M0UUA7 – Uncharacterized protein, Hordeum vulgare

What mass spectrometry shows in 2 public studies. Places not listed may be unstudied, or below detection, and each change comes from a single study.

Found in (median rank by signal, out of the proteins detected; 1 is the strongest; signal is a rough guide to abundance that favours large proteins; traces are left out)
* root [no. 560 of 1900 (1 study)]
* shoot [no. 710 of 1800 (1 study)]
* root tip [no. 1500 of 3900 (1 study)]